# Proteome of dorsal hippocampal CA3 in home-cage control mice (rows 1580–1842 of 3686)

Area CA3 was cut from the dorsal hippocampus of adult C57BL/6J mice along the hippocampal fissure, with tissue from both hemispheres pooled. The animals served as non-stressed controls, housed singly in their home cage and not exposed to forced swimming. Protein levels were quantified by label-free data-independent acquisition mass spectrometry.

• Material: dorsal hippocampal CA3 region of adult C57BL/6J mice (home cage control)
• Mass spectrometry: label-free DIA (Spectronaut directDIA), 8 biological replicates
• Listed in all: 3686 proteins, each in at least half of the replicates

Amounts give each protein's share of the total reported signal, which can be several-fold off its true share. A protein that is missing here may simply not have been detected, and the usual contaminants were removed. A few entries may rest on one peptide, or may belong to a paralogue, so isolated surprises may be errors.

| rank | gene name | protein name | abundance (ppm) | detected in |
| --- | --- | --- | --- | --- |
| 1580 | Golga3 | Golgin subfamily A member 3 | 71 | 8/8 |
| 1581 | Rida | 2-iminobutanoate/2-iminopropanoate deaminase | 71 | 8/8 |
| 1582 | Fkbp8 | Peptidyl-prolyl cis-trans isomerase FKBP8 | 71 | 8/8 |
| 1583 | Mapre1 | Microtubule-associated protein RP/EB family member 1 | 71 | 8/8 |
| 1584 | Grm2 | Metabotropic glutamate receptor 2 | 71 | 8/8 |
| 1585 | Lamp1 | Lysosome-associated membrane glycoprotein 1 | 71 | 8/8 |
| 1586 | Clybl | Citramalyl-CoA lyase, mitochondrial | 71 | 8/8 |
| 1587 | Stxbp5l | Syntaxin-binding protein 5-like | 71 | 8/8 |
| 1588 | Mtfp1 | Mitochondrial fission process protein 1 | 71 | 8/8 |
| 1589 | Nedd4l | E3 ubiquitin-protein ligase NEDD4-like | 71 | 8/8 |
| 1590 | Gabrb3 | Gamma-aminobutyric acid receptor subunit beta-3 | 71 | 8/8 |
| 1591 | Irgq | Immunity-related GTPase family Q protein | 70 | 8/8 |
| 1592 | Gspt1 | Eukaryotic peptide chain release factor GTP-binding subunit ERF3A | 70 | 8/8 |
| 1593 | Ppm1a | Protein phosphatase 1A | 70 | 8/8 |
| 1594 | Abhd6 | Monoacylglycerol lipase ABHD6 | 70 | 8/8 |
| 1595 | Tmem35a | Novel acetylcholine receptor chaperone | 70 | 8/8 |
| 1596 | Dnajc5 | DnaJ homolog subfamily C member 5 | 70 | 8/8 |
| 1597 | C2cd2l | Phospholipid transfer protein C2CD2L | 70 | 8/8 |
| 1598 | Dlg1 | Disks large homolog 1 | 70 | 8/8 |
| 1599 | Ufc1 | Ubiquitin-fold modifier-conjugating enzyme 1 | 70 | 8/8 |
| 1600 | Eloc | Elongin-C | 70 | 8/8 |
| 1601 | Syne2 | Nesprin-2 | 70 | 8/8 |
| 1602 | Dbi | Acyl-CoA-binding protein | 70 | 8/8 |
| 1603 | Nampt | Nicotinamide phosphoribosyltransferase | 69 | 8/8 |
| 1604 | Trim9 | E3 ubiquitin-protein ligase TRIM9 | 69 | 8/8 |
| 1605 | Ap1g1 | AP-1 complex subunit gamma-1 | 69 | 8/8 |
| 1606 | Ufd1 | Ubiquitin recognition factor in ER-associated degradation protein 1 | 69 | 8/8 |
| 1607 | Rcan1 | Calcipressin-1 | 69 | 8/8 |
| 1608 | Brsk2 | Serine/threonine-protein kinase BRSK2 | 69 | 8/8 |
| 1609 | Ptpn9 | Tyrosine-protein phosphatase non-receptor type 9 | 69 | 8/8 |
| 1610 | Elavl2 | ELAV-like protein 2 | 69 | 8/8 |
| 1611 | Slc25a25 | Mitochondrial adenyl nucleotide antiporter SLC25A25 | 69 | 8/8 |
| 1612 | Gcdh | Glutaryl-CoA dehydrogenase, mitochondrial | 69 | 8/8 |
| 1613 | Hnrnph2 | Heterogeneous nuclear ribonucleoprotein H2 | 69 | 8/8 |
| 1614 | Ociad1 | OCIA domain-containing protein 1 | 69 | 8/8 |
| 1615 | Erlin2 | Erlin-2 | 68 | 8/8 |
| 1616 | Prkar1b | cAMP-dependent protein kinase type I-beta regulatory subunit | 68 | 8/8 |
| 1617 | Entpd2 | Ectonucleoside triphosphate diphosphohydrolase 2 | 68 | 8/8 |
| 1618 | Eif2a | Eukaryotic translation initiation factor 2A | 68 | 8/8 |
| 1619 | Dbt | Lipoamide acyltransferase component of branched-chain alpha-keto acid dehydrogenase complex, mitochondrial | 68 | 8/8 |
| 1620 | Pnp | Purine nucleoside phosphorylase | 68 | 8/8 |
| 1621 | Nae1 | NEDD8-activating enzyme E1 regulatory subunit | 68 | 8/8 |
| 1622 | Hsbp1 | Heat shock factor-binding protein 1 | 68 | 8/8 |
| 1623 | Rab23 | Ras-related protein Rab-23 | 68 | 8/8 |
| 1624 | Bub3 | Mitotic checkpoint protein BUB3 | 68 | 8/8 |
| 1625 | Xpo7 | Exportin-7 | 68 | 8/8 |
| 1626 | Dlgap4 | Disks large-associated protein 4 | 68 | 8/8 |
| 1627 | Tigar | Fructose-2,6-bisphosphatase TIGAR | 68 | 8/8 |
| 1628 | Rab39b | Ras-related protein Rab-39B | 67 | 8/8 |
| 1629 | Mecr | Enoyl-[acyl-carrier-protein] reductase, mitochondrial | 67 | 8/8 |
| 1630 | Pip4k2c | Phosphatidylinositol 5-phosphate 4-kinase type-2 gamma | 67 | 8/8 |
| 1631 | Psd | PH and SEC7 domain-containing protein 1 | 67 | 8/8 |
| 1632 | Farsa | Phenylalanine--tRNA ligase alpha subunit | 67 | 8/8 |
| 1633 | Ergic1 | Endoplasmic reticulum-Golgi intermediate compartment protein 1 | 67 | 8/8 |
| 1634 | Eif3f | Eukaryotic translation initiation factor 3 subunit F | 67 | 8/8 |
| 1635 | Scamp3 | Secretory carrier-associated membrane protein 3 | 67 | 8/8 |
| 1636 | Hnmt | Histamine N-methyltransferase | 67 | 8/8 |
| 1637 | Cyria | CYFIP-related Rac1 interactor A | 67 | 8/8 |
| 1638 | Tcp11l1 | T-complex protein 11-like protein 1 | 67 | 8/8 |
| 1639 | Sez6l | Seizure 6-like protein | 67 | 8/8 |
| 1640 | Lman2 | Vesicular integral-membrane protein VIP36 | 67 | 8/8 |
| 1641 | Arrb1 | Beta-arrestin-1 | 67 | 8/8 |
| 1642 | Klc2 | Kinesin light chain 2 | 67 | 8/8 |
| 1643 | Smap1 | Stromal membrane-associated protein 1 | 66 | 8/8 |
| 1644 | Flad1 | FAD synthase | 66 | 8/8 |
| 1645 | Rab4b | Ras-related protein Rab-4B | 66 | 8/8 |
| 1646 | Gpr37 | Prosaposin receptor GPR37 | 66 | 8/8 |
| 1647 | Mtmr1 | Phosphatidylinositol-3-phosphate phosphatase MTMR1 | 66 | 8/8 |
| 1648 | Coa3 | Cytochrome c oxidase assembly factor 3 homolog, mitochondrial | 66 | 8/8 |
| 1649 | Syt3 | Synaptotagmin-3 | 66 | 8/8 |
| 1650 | Kif5b | Kinesin-1 heavy chain | 66 | 8/8 |
| 1651 | Stub1 | E3 ubiquitin-protein ligase CHIP | 66 | 8/8 |
| 1652 | Ccar2 | Cell cycle and apoptosis regulator protein 2 | 66 | 8/8 |
| 1653 | Celf4 | CUGBP Elav-like family member 4 | 66 | 8/8 |
| 1654 | Plcl1 | Inactive phospholipase C-like protein 1 | 66 | 8/8 |
| 1655 | Stam | Signal transducing adapter molecule 1 | 66 | 8/8 |
| 1656 | Lrrc4b | Leucine-rich repeat-containing protein 4B | 65 | 8/8 |
| 1657 | Timm44 | Mitochondrial import inner membrane translocase subunit TIM44 | 65 | 8/8 |
| 1658 | Tom1 | Target of Myb1 membrane trafficking protein | 65 | 8/8 |
| 1659 | Sgtb | Small glutamine-rich tetratricopeptide repeat-containing protein beta | 65 | 8/8 |
| 1660 | Gcn1 | Stalled ribosome sensor GCN1 | 65 | 8/8 |
| 1661 | Acsf2 | Medium-chain acyl-CoA ligase ACSF2, mitochondrial | 65 | 8/8 |
| 1662 | Chl1 | Neural cell adhesion molecule L1-like protein | 65 | 8/8 |
| 1663 | Capn5 | Calpain-5 | 65 | 8/8 |
| 1664 | Plxna1 | Plexin-A1 | 65 | 8/8 |
| 1665 | Huwe1 | E3 ubiquitin-protein ligase HUWE1 | 65 | 8/8 |
| 1666 | Cacna1e | Voltage-dependent R-type calcium channel subunit alpha-1E | 65 | 8/8 |
| 1667 | Aacs | Acetoacetyl-CoA synthetase | 65 | 8/8 |
| 1668 | Upf1 | Regulator of nonsense transcripts 1 | 65 | 8/8 |
| 1669 | Dock4 | Dedicator of cytokinesis protein 4 | 64 | 8/8 |
| 1670 | Nebl | LIM zinc-binding domain-containing Nebulette | 64 | 8/8 |
| 1671 | Farp1 | FERM, ARHGEF and pleckstrin domain-containing protein 1 | 64 | 8/8 |
| 1672 | Cryl1 | Lambda-crystallin homolog | 64 | 8/8 |
| 1673 | Ssb | Lupus La protein homolog | 64 | 8/8 |
| 1674 | Sf3b3 | Splicing factor 3B subunit 3 | 64 | 8/8 |
| 1675 | Rnf7 | RING-box protein 2 | 64 | 8/8 |
| 1676 | Snx4 | Sorting nexin-4 | 64 | 8/8 |
| 1677 | Osbp | Oxysterol-binding protein 1 | 64 | 8/8 |
| 1678 | Tsc22d1 | TSC22 domain family protein 1 | 64 | 8/8 |
| 1679 | Cops5 | COP9 signalosome complex subunit 5 | 64 | 8/8 |
| 1680 | Dynll1 | Dynein light chain 1, cytoplasmic | 64 | 8/8 |
| 1681 | Mark2 | Serine/threonine-protein kinase MARK2 | 64 | 8/8 |
| 1682 | Ist1 | IST1 homolog | 64 | 8/8 |
| 1683 | Plcxd3 | PI-PLC X domain-containing protein 3 | 64 | 8/8 |
| 1684 | Cmas | N-acylneuraminate cytidylyltransferase | 64 | 8/8 |
| 1685 | Scn1b | Sodium channel regulatory subunit beta-1 | 64 | 8/8 |
| 1686 | Arhgap39 | Rho GTPase-activating protein 39 | 64 | 8/8 |
| 1687 | Trmt112 | Multifunctional methyltransferase subunit TRM112-like protein | 64 | 8/8 |
| 1688 | Vamp7 | Vesicle-associated membrane protein 7 | 64 | 8/8 |
| 1689 | Rap1gap2 | Rap1 GTPase-activating protein 2 | 64 | 8/8 |
| 1690 | Mmut | Methylmalonyl-CoA mutase, mitochondrial | 64 | 8/8 |
| 1691 | Apex1 | DNA repair nuclease/redox regulator APEX1 | 64 | 8/8 |
| 1692 | Nck2 | Cytoplasmic protein NCK2 | 63 | 8/8 |
| 1693 | Wdr77 | Methylosome protein WDR77 | 63 | 8/8 |
| 1694 | Bri3bp | BRI3-binding protein | 63 | 8/8 |
| 1695 | Adk | Adenosine kinase | 63 | 8/8 |
| 1696 | Pitpnb | Phosphatidylinositol transfer protein beta isoform | 63 | 8/8 |
| 1697 | Puf60 | Poly(U)-binding-splicing factor PUF60 | 63 | 8/8 |
| 1698 | Impact | Protein IMPACT | 63 | 8/8 |
| 1699 | Arfip2 | Arfaptin-2 | 62 | 8/8 |
| 1700 | Ap1s1 | AP-1 complex subunit sigma-1A | 62 | 8/8 |
| 1701 | Timm9 | Mitochondrial import inner membrane translocase subunit Tim9 | 62 | 8/8 |
| 1702 | Tiprl | TIP41-like protein | 62 | 8/8 |
| 1703 | Impdh2 | Inosine-5'-monophosphate dehydrogenase 2 | 62 | 8/8 |
| 1704 | Nos1 | Nitric oxide synthase 1 | 62 | 8/8 |
| 1705 | Htt | Huntingtin | 62 | 8/8 |
| 1706 | Araf | Serine/threonine-protein kinase A-Raf | 62 | 8/8 |
| 1707 | Hdgf | Hepatoma-derived growth factor | 62 | 8/8 |
| 1708 | Slc38a3 | Sodium-coupled neutral amino acid transporter 3 | 62 | 8/8 |
| 1709 | Rsu1 | Ras suppressor protein 1 | 62 | 8/8 |
| 1710 | Zc2hc1a | Zinc finger C2HC domain-containing protein 1A | 62 | 8/8 |
| 1711 | Acsl3 | Fatty acid CoA ligase Acsl3 | 62 | 8/8 |
| 1712 | Dctn3 | Dynactin subunit 3 | 62 | 8/8 |
| 1713 | Tmx2 | Thioredoxin-related transmembrane protein 2 | 62 | 8/8 |
| 1714 | Scn1a | Sodium channel protein type 1 subunit alpha | 62 | 8/8 |
| 1715 | Prpsap1 | Phosphoribosyl pyrophosphate synthase-associated protein 1 | 61 | 8/8 |
| 1716 | Cspg5 | Chondroitin sulfate proteoglycan 5 | 61 | 8/8 |
| 1717 | Hdac11 | Histone deacetylase 11 | 61 | 8/8 |
| 1718 | Sar1b | Small COPII coat GTPase SAR1B | 61 | 8/8 |
| 1719 | Gsk3a | Glycogen synthase kinase-3 alpha | 61 | 8/8 |
| 1720 | Grpel1 | GrpE protein homolog 1, mitochondrial | 61 | 8/8 |
| 1721 | Acsl1 | Long-chain-fatty-acid--CoA ligase 1 | 61 | 8/8 |
| 1722 | Grin2a | Glutamate receptor ionotropic, NMDA 2A | 61 | 8/8 |
| 1723 | Gpx1 | Glutathione peroxidase 1 | 61 | 8/8 |
| 1724 | Tsr2 | Pre-rRNA-processing protein TSR2 homolog | 61 | 8/8 |
| 1725 | Mpc1 | Mitochondrial pyruvate carrier 1 | 61 | 8/8 |
| 1726 | Rpl10 | Large ribosomal subunit protein uL16 | 61 | 8/8 |
| 1727 | Relch | RAB11-binding protein RELCH | 61 | 8/8 |
| 1728 | Rps27 | Small ribosomal subunit protein eS27 | 61 | 8/8 |
| 1729 | Anln | Anillin | 60 | 8/8 |
| 1730 | Fbxo41 | F-box only protein 41 | 60 | 8/8 |
| 1731 | Fsd1 | Fibronectin type III and SPRY domain-containing protein 1 | 60 | 8/8 |
| 1732 | Khdrbs3 | KH domain-containing, RNA-binding, signal transduction-associated protein 3 | 60 | 8/8 |
| 1733 | Rabif | Guanine nucleotide exchange factor MSS4 | 60 | 8/8 |
| 1734 | Cat | Catalase | 60 | 8/8 |
| 1735 | Vps53 | Vacuolar protein sorting-associated protein 53 homolog | 60 | 8/8 |
| 1736 | Ssr4 | Translocon-associated protein subunit delta | 60 | 8/8 |
| 1737 | Mdp1 | Magnesium-dependent phosphatase 1 | 60 | 8/8 |
| 1738 | Pitpnm2 | Membrane-associated phosphatidylinositol transfer protein 2 | 60 | 8/8 |
| 1739 | Pde1b | Dual specificity calcium/calmodulin-dependent 3',5'-cyclic nucleotide phosphodiesterase 1B | 60 | 8/8 |
| 1740 | Fermt2 | Fermitin family homolog 2 | 60 | 8/8 |
| 1741 | Inf2 | Inverted formin-2 | 60 | 8/8 |
| 1742 | Mtco1 | Cytochrome c oxidase subunit 1 | 60 | 8/8 |
| 1743 | Adam10 | Disintegrin and metalloproteinase domain-containing protein 10 | 60 | 8/8 |
| 1744 | Tsn | Translin | 60 | 8/8 |
| 1745 | Pafah1b3 | Platelet-activating factor acetylhydrolase IB subunit alpha1 | 59 | 8/8 |
| 1746 | Sypl1 | Synaptophysin-like protein 1 | 59 | 8/8 |
| 1747 | Ddx17 | Probable ATP-dependent RNA helicase DDX17 | 59 | 8/8 |
| 1748 | Sdr39u1 | Epimerase family protein SDR39U1 | 59 | 8/8 |
| 1749 | Rin1 | Ras and Rab interactor 1 | 59 | 8/8 |
| 1750 | Arfgef2 | Brefeldin A-inhibited guanine nucleotide-exchange protein 2 | 59 | 8/8 |
| 1751 | Arhgef7 | Rho guanine nucleotide exchange factor 7 | 59 | 8/8 |
| 1752 | Celf2 | CUGBP Elav-like family member 2 | 59 | 8/8 |
| 1753 | Ablim1 | Actin-binding LIM protein 1 | 59 | 8/8 |
| 1754 | Dgke | Diacylglycerol kinase epsilon | 59 | 8/8 |
| 1755 | Stx6 | Syntaxin-6 | 59 | 8/8 |
| 1756 | Slc44a2 | Choline transporter-like protein 2 | 59 | 8/8 |
| 1757 | Oga | Protein O-GlcNAcase | 59 | 8/8 |
| 1758 | Strn3 | Striatin-3 | 58 | 8/8 |
| 1759 | Dnajb11 | DnaJ homolog subfamily B member 11 | 58 | 8/8 |
| 1760 | Exoc1 | Exocyst complex component 1 | 58 | 8/8 |
| 1761 | Aprt | Adenine phosphoribosyltransferase | 58 | 8/8 |
| 1762 | Rpl21 | Large ribosomal subunit protein eL21 | 58 | 8/8 |
| 1763 | Csnk2a2 | Casein kinase II subunit alpha' | 58 | 8/8 |
| 1764 | Slc25a18 | Mitochondrial glutamate carrier 2 | 58 | 8/8 |
| 1765 | Nectin1 | Nectin-1 | 58 | 8/8 |
| 1766 | Uba3 | NEDD8-activating enzyme E1 catalytic subunit | 58 | 8/8 |
| 1767 | Gamt | Guanidinoacetate N-methyltransferase | 58 | 8/8 |
| 1768 | Mpst | 3-mercaptopyruvate sulfurtransferase | 58 | 8/8 |
| 1769 | Emc2 | ER membrane protein complex subunit 2 | 58 | 8/8 |
| 1770 | Epm2aip1 | EPM2A-interacting protein 1 | 57 | 8/8 |
| 1771 | Nln | Neurolysin, mitochondrial | 57 | 8/8 |
| 1772 | Rpl37a | Large ribosomal subunit protein eL43 | 57 | 8/8 |
| 1773 | Pcdhga4 | Protocadherin gamma-A4 | 57 | 8/8 |
| 1774 | Psmd7 | 26S proteasome non-ATPase regulatory subunit 7 | 57 | 8/8 |
| 1775 | Rapgef4 | Rap guanine nucleotide exchange factor 4 | 57 | 8/8 |
| 1776 | Prkar1a | cAMP-dependent protein kinase type I-alpha regulatory subunit | 57 | 8/8 |
| 1777 | Uba2 | SUMO-activating enzyme subunit 2 | 57 | 8/8 |
| 1778 | Clasp1 | CLIP-associating protein 1 | 57 | 8/8 |
| 1779 | Aimp1 | Aminoacyl tRNA synthase complex-interacting multifunctional protein 1 | 57 | 8/8 |
| 1780 | Chrm1 | Muscarinic acetylcholine receptor M1 | 57 | 8/8 |
| 1781 | Anxa3 | Annexin A3 | 57 | 8/8 |
| 1782 | Kcnd2 | A-type voltage-gated potassium channel KCND2 | 57 | 8/8 |
| 1783 | Gapvd1 | GTPase-activating protein and VPS9 domain-containing protein 1 | 57 | 8/8 |
| 1784 | Cbr4 | 3-oxoacyl-[acyl-carrier-protein] reductase | 57 | 8/8 |
| 1785 | Ncs1 | Neuronal calcium sensor 1 | 57 | 8/8 |
| 1786 | Clpp | ATP-dependent Clp protease proteolytic subunit, mitochondrial | 56 | 8/8 |
| 1787 | Akr1e2 | 1,5-anhydro-D-fructose reductase | 56 | 8/8 |
| 1788 | Tagln2 | Transgelin-2 | 56 | 8/8 |
| 1789 | Prkaca | cAMP-dependent protein kinase catalytic subunit alpha | 56 | 8/8 |
| 1790 | Mccc1 | Methylcrotonoyl-CoA carboxylase subunit alpha, mitochondrial | 56 | 8/8 |
| 1791 | Snrpe | Small nuclear ribonucleoprotein E | 56 | 7/8 |
| 1792 | Nsfl1c | NSFL1 cofactor p47 | 56 | 8/8 |
| 1793 | Ppm1g | Protein phosphatase 1G | 56 | 8/8 |
| 1794 | Opa3 | Optic atrophy 3 protein homolog | 56 | 5/8 |
| 1795 | Eif2s3x | Eukaryotic translation initiation factor 2 subunit 3, X-linked | 56 | 8/8 |
| 1796 | Dpp10 | Inactive dipeptidyl peptidase 10 | 56 | 8/8 |
| 1797 | Crkl | Crk-like protein | 55 | 8/8 |
| 1798 | Wdr48 | WD repeat-containing protein 48 | 55 | 8/8 |
| 1799 | Crat | Carnitine O-acetyltransferase | 55 | 8/8 |
| 1800 | Pmpcb | Mitochondrial-processing peptidase subunit beta | 55 | 8/8 |
| 1801 | Gabbr1 | Gamma-aminobutyric acid type B receptor subunit 1 | 55 | 8/8 |
| 1802 | Cuta | Protein CutA | 55 | 8/8 |
| 1803 | Gstm7 | Glutathione S-transferase Mu 7 | 55 | 8/8 |
| 1804 | Ccdc6 | Coiled-coil domain-containing protein 6 | 55 | 8/8 |
| 1805 | Khdrbs1 | KH domain-containing, RNA-binding, signal transduction-associated protein 1 | 55 | 8/8 |
| 1806 | Scrn3 | Secernin-3 | 55 | 8/8 |
| 1807 | Pycr3 | Pyrroline-5-carboxylate reductase 3 | 54 | 8/8 |
| 1808 | Negr1 | Neuronal growth regulator 1 | 54 | 8/8 |
| 1809 | Trio | Triple functional domain protein | 54 | 8/8 |
| 1810 | Hycc2 | Hyccin 2 | 54 | 8/8 |
| 1811 | Cacnb4 | Voltage-dependent L-type calcium channel subunit beta-4 | 54 | 8/8 |
| 1812 | Aldh1a1 | Aldehyde dehydrogenase 1A1 | 54 | 8/8 |
| 1813 | Tmx1 | Thioredoxin-related transmembrane protein 1 | 54 | 8/8 |
| 1814 | Cpne1 | Copine-1 | 54 | 8/8 |
| 1815 | Cdc42bpb | Serine/threonine-protein kinase MRCK beta | 54 | 8/8 |
| 1816 | Sae1 | SUMO-activating enzyme subunit 1 | 54 | 8/8 |
| 1817 | Sorbs1 | Sorbin and SH3 domain-containing protein 1 | 54 | 8/8 |
| 1818 | Elavl3 | ELAV-like protein 3 | 54 | 8/8 |
| 1819 | Acss2 | Acetyl-coenzyme A synthetase, cytoplasmic | 54 | 8/8 |
| 1820 | Rps24 | Small ribosomal subunit protein eS24 | 54 | 8/8 |
| 1821 | Arf6 | ADP-ribosylation factor 6 | 54 | 8/8 |
| 1822 | Nudt2 | Bis(5'-nucleosyl)-tetraphosphatase [asymmetrical] | 54 | 8/8 |
| 1823 | Ide | Insulin-degrading enzyme | 53 | 8/8 |
| 1824 | Plcg1 | 1-phosphatidylinositol 4,5-bisphosphate phosphodiesterase gamma-1 | 53 | 8/8 |
| 1825 | Vps13c | Intermembrane lipid transfer protein VPS13C | 53 | 8/8 |
| 1826 | Dazap1 | DAZ-associated protein 1 | 53 | 8/8 |
| 1827 | Arpin | Arpin | 53 | 8/8 |
| 1828 | Rptor | Regulatory-associated protein of mTOR | 53 | 8/8 |
| 1829 | Glg1 | Golgi apparatus protein 1 | 53 | 8/8 |
| 1830 | Clic4 | Chloride intracellular channel protein 4 | 53 | 8/8 |
| 1831 | Adam11 | Disintegrin and metalloproteinase domain-containing protein 11 | 53 | 8/8 |
| 1832 | G6pdx | Glucose-6-phosphate 1-dehydrogenase X | 53 | 8/8 |
| 1833 | Dnaja4 | DnaJ homolog subfamily A member 4 | 53 | 8/8 |
| 1834 | Fam98b | Protein FAM98B | 53 | 8/8 |
| 1835 | Apoa1 | Apolipoprotein A-I | 53 | 8/8 |
| 1836 | Fahd1 | Oxaloacetate tautomerase FAHD1, mitochondrial | 53 | 8/8 |
| 1837 | Vps25 | Vacuolar protein-sorting-associated protein 25 | 53 | 8/8 |
| 1838 | Map1lc3b | Microtubule-associated protein 1 light chain 3 beta | 53 | 8/8 |
| 1839 | Mecp2 | Methyl-CpG-binding protein 2 | 53 | 8/8 |
| 1840 | Vps28 | Vacuolar protein sorting-associated protein 28 homolog | 52 | 8/8 |
| 1841 | Hsdl1 | Inactive hydroxysteroid dehydrogenase-like protein 1 | 52 | 8/8 |
| 1842 | Ptgr2 | Prostaglandin reductase 2 | 52 | 8/8 |